**GSN, Gelsolin in Bos taurus**

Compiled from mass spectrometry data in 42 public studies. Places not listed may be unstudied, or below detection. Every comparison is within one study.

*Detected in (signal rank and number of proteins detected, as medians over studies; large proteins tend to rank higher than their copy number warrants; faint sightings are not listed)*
- granulosa cells [no. 72 of 4100 (1 study)]
- corpus luteum [no. 60 of 1700 (1 study)]
- rumen epithelium [no. 94 of 3000 (1 study)]
- vitreous humor [no. 59 of 1200 (1 study)]
- milk (Bos mutus with Bos taurus) [no. 37 of 410 (1 study)]
- blood serum [no. 37 of 400 (1 study)]
- long bone [no. 21 of 90 (1 study)]
- peripheral blood lymphocytes [no. 110 of 1900 (1 study)]
- arcuate nucleus [no. 200 of 4300 (1 study)]
- yogurt (microbial community with Bos taurus) [no. 76 of 580 (1 study)]
- anterior pituitary [no. 230 of 3800 (1 study)]
- kidney [no. 280 of 5200 (1 study)]
- testis [no. 260 of 4400 (1 study)]
- blood plasma [no. 60 of 220 (2 studies, 54 to 65)]
- foodcrust [no. 62 of 230 (1 study)]
- cottage cheese (microbial community with Bos taurus) [no. 120 of 700 (1 study)]
- milk [no. 100 of 410 (2 studies, 50 to 150)]
- MDBK cells (Bos taurus with Caprine alphaherpesvirus 1) [no. 310 of 3100 (1 study)]
- MDBK cells [no. 320 of 3100 (1 study)]
- myoblasts [no. 430 of 4800 (1 study)]
- submandibular gland [no. 370 of 3100 (1 study)]
- endometrial epithelial cells [no. 310 of 1700 (1 study)]
- kefir (microbial community with Bos taurus) [no. 160 of 390 (1 study)]
- skeletal muscle [no. 260 of 940 (1 study)]
- cerebral cortex [no. 350 of 1200 (1 study)]
- Brie cheese (microbial community with Bos taurus) [no. 420 of 1400 (1 study)]
- embryo [no. 490 of 1700 (1 study)]
- sour cream (microbial community with Bos taurus) [no. 260 of 400 (1 study)]
- rumen wall [no. 380 of 560 (1 study)]
- cumulus cells [no. 850 of 2100 (1 study)]
- sperm [no. 720 of 1400 (1 study)]
- blastocyst [no. 1200 of 2200 (2 studies, 990 to 1300)]
- 8-12 cell embryo [no. 1000 of 1600 (1 study)]
- 4-6 cell embryo [no. 1100 of 1600 (1 study)]

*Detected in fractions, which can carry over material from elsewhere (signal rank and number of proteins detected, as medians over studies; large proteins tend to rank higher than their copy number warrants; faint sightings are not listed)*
- vitreous humor, extracellular vesicles [no. 16 of 970 (1 study)]
- BL20 cells, extracellular vesicles (Bos taurus with Theileria annulata) [no. 20 of 810 (1 study)]
- fetal bovine serum, small extracellular vesicles [no. 34 of 800 (1 study)]
- articular cartilage, culture medium [no. 34 of 470 (1 study)]
- bone, guanidine HCl extract [no. 42 of 620 (1 study)]
- ovarian medulla, decellularized extracellular matrix [no. 82 of 2200 (1 study)]
- ovarian cortex, decellularized extracellular matrix [no. 87 of 1900 (1 study)]
- oviduct, decellularized extracellular matrix [no. 100 of 2500 (1 study)]
- endometrium, decellularized extracellular matrix [no. 100 of 1900 (1 study)]
- uterine fluid, extracellular vesicles [no. 160 of 1600 (2 studies, 150 to 160)]
- lens cortex, soluble fraction [no. 110 of 710 (1 study)]
- bone, hydroxylamine extract of residue [no. 79 of 290 (1 study)]
- bone, hydroxylamine extract [no. 94 of 410 (1 study)]
- blood serum, filter-retained particles [no. 160 of 1100 (1 study)]
- infant formula, extracellular vesicles [no. 130 of 480 (1 study)]
- rod outer segments, membranes [no. 370 of 2900 (1 study)]
- lens cortex, insoluble fraction [no. 360 of 1200 (1 study)]
- heart, mitochondria [no. 680 of 3500 (1 study)]

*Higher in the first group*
- dexamethasone vs untreated, in culture medium of knee articular cartilage explants from 1-2-week-old calves: 3.7× (n=3)
- dexamethasone vs none, both with cytokines, in culture medium of knee articular cartilage explants from 1-2-week-old calves: 4.1× (n=3)
- dexamethasone vs none, both after mechanical injury, in culture medium of knee articular cartilage explants from 1-2-week-old calves: 7.4× (n=3)
- dexamethasone vs none, both with injury plus cytokines, in culture medium of knee articular cartilage explants from 1-2-week-old calves: 8.7× (n=3)
- 5 days of high-intensity feed restriction vs before restriction, in skimmed milk of mid-lactation Holstein cows: 2.3× (n=8)
- conventional differentiation medium vs undifferentiated myoblasts in myoblast medium, in primary bovine myoblast lines derived from skeletal muscle and expanded in culture: 1.9× (n=2)

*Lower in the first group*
- TNFα/IL-6/sIL-6R cytokines vs untreated, in culture medium of knee articular cartilage explants from 1-2-week-old calves: 1.9× (n=3)
- injury plus cytokines vs untreated, in culture medium of knee articular cartilage explants from 1-2-week-old calves: 2.2× (n=3)
- pregnancy month >7 vs month 1-2, in corpus luteum of German Fleckvieh dairy cows: 1.6× (n=8)
- pokeweed mitogen (48 h) vs unstimulated, in BNP immune deviant cows, in peripheral blood lymphocytes of cows whose calves had bovine neonatal pancytopenia (immune deviant phenotype): 4× (n=2)

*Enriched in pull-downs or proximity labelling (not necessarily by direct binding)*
- anti-alpha4s pull-down vs OX8 control antibody pull-down, in immunoprecipitates from bovine testis: 5.1× (n=4)